Polar metabolites in human HTR-8/SVneo trophoblast cells after 6 hours of DCVC

HTR-8/SVneo cells, a model of human first-trimester extravillous trophoblasts, were exposed for 6 hours to 20 µM S-(1,2-dichlorovinyl)-L-cysteine (DCVC) or to medium alone. DCVC arises from trichloroethylene via glutathione conjugation and is bioactivated to reactive species that impair mitochondrial function. Amino acids, nucleotides and related polar metabolites were measured semi-quantitatively.

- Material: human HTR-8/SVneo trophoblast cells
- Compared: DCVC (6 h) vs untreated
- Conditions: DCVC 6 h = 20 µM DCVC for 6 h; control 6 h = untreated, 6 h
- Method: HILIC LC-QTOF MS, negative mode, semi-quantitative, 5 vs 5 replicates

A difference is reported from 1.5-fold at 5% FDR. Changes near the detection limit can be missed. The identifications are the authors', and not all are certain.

Of 49 compounds tested, 12 were higher and 1 lower in “DCVC 6 h” than in “control 6 h”.

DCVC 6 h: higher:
- Inosine: 15x, 5/5 agree, q=7e-07
- Oleic acid: 4.1x, 5/5 agree, q=8e-05
- Tryptophan: 3.3x, 5/5 agree, q=6e-06
- N-Acetylglucosamine 1-phosphate: 2.7x, 5/5 agree, q=0.002
- Dihydroxyacetone phosphate: 2.4x, 5/5 agree, q=0.0001
- IMP: 1.8x, 5/5 agree, q=0.002
- Creatine: 1.7x, 5/5 agree, q=0.007
- Alanine: 1.6x, 5/5 agree, q=0.004
- CMP: 1.6x, 5/5 agree, q=0.004
- Taurine: 1.6x, 5/5 agree, q=0.004
- Citrulline: 1.5x, 5/5 agree, q=0.04
- UDP-N-acetylglucosamine: 1.5x, 5/5 agree, q=0.02

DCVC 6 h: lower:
- Homocysteic acid: 1.5x, 5/5 agree, q=0.005

Inosine rises most strongly, together with IMP, which points to degradation of adenine nucleotides under energy stress. Oleic acid, tryptophan, dihydroxyacetone phosphate and hexosamine pathway intermediates also increase.